Mus musculus Gtf2h3 (General transcription factor IIH subunit 3)

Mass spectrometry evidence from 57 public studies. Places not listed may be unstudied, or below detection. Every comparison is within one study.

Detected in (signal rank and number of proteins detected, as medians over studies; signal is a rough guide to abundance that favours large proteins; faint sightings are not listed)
- round spermatids — rank 2600 of 6100 (2 studies, 2500 to 2600)
- pluripotent stem cells — rank 3000 of 7000 (1 study)
- spermatocytes — rank 3100 of 7000 (1 study)
- MIN6 cells — rank 3600 of 8300 (1 study)
- spermatogonia — rank 3100 of 5900 (2 studies, 3000 to 3200)
- naive CD4+ T cells — rank 2500 of 3800 (1 study)
- embryonic stem cells — rank 3400 of 6800 (6 studies, 2600 to 4200)
- BV-2 cells — rank 3700 of 7100 (2 studies, 3700 to 3800)
- CD8+ T cells — rank 3900 of 6900 (8 studies, middle half 3800 to 4300)
- B cells — rank 4200 of 7500 (1 study)
- hematopoietic progenitor cells — rank 4000 of 6600 (1 study)
- lung adenocarcinoma cells — rank 3700 of 5500 (1 study)
- ML-1 cells — rank 4200 of 7100 (1 study)
- CD4+ T cells — rank 4300 of 7200 (4 studies, 3900 to 4400)
- Th17 cells — rank 3900 of 6000 (1 study)
- IMG microglial cells — rank 4600 of 7700 (2 studies, 4200 to 4900)
- T cells — rank 4300 of 6800 (2 studies, 3900 to 4700)
- microglia — rank 4500 of 7000 (1 study)
- hepatoma cells — rank 5100 of 8600 (1 study)
- lymph node T cells — rank 4600 of 7000 (1 study)
- B16-F10 cells — rank 4800 of 7400 (1 study)
- embryonic fibroblasts — rank 5300 of 8500 (2 studies, 5200 to 5300)
- blood progenitor cells — rank 5300 of 8300 (1 study)
- testis — rank 5500 of 8600 (3 studies, 3300 to 6300)
- Hepa 1-6 cells — rank 5400 of 7800 (1 study)
- liver — rank 5900 of 8700 (4 studies, 1400 to 7000)
- primary neurons — rank 6300 of 9200 (1 study)

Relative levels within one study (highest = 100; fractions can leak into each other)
- BV-2 cells 100, microglia 46, cultured microglia 17
- fractions of neural stem cells: nucleus 100, whole 36, cytosol 29

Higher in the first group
- activated vs naive, in primary B cells from mouse lymph nodes: 2.1× (n=3)
- LPS and IL-4 (24 h) vs naive, in CD19+ B cells sorted from lymph nodes of adult C57BL/6 mice: 1.8× (n=3)
- CD3/CD28 activation for 48 h vs non-stimulated, empty vector, in primary CD4+ T cells from mice transduced with an empty vector: 1.7× (n=4)
- oxaliplatin (50 uM, 48 h) vs vehicle, in cultured dorsal root ganglion explants of adult wild-type mice: 1.6× (n=4)
- CYLD-deficient vs wild-type, day 4 of reprogramming, in mouse embryonic fibroblasts and early iPSC colonies during reprogramming with Yamanaka factors: 1.6× (n=3)
- day 3 vs day 0 of reprogramming, CYLD-deficient, in mouse embryonic fibroblasts and early iPSC colonies during reprogramming with Yamanaka factors: 1.9× (n=3)

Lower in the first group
- MYCi361 vs untreated, both activated, in primary B cells from mouse lymph nodes: 1.9× (n=3)
- late 1-cell embryo vs MII oocyte, in mouse oocytes and preimplantation embryos: quantified only in MII oocyte (n=3)

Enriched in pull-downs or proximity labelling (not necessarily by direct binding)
- 10 µM sterculic acid vs vehicle, no LPS, in streptavidin pull-downs of biotin-tetrazine clicked proteins from mouse DC2.4 dendritic cells: 3.3× (n=3)
- 10 µM sterculic acid vs vehicle, both after 100 ng/mL LPS for 24 h, in streptavidin pull-downs of biotin-tetrazine clicked proteins from mouse DC2.4 dendritic cells: 4.6× (n=3)
- Klf2 pull-down vs control pull-down, in nuclear extracts of mouse embryonic stem cells incubated with beads: 2.7× (n=2, technical repeats)

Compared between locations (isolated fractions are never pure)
- kidney vs liver, ZT7, in Mus musculus nuclear extract: 1.6× lower (n=3)
- lung vs liver, ZT7, in Mus musculus nuclear extract: 2.2× lower (n=3)
- nucleus vs whole cell input, in mouse neural stem cells: 2.8× higher (n=4)
- nucleus vs cytosol, in mouse neural stem cells: 3.3× higher (n=4)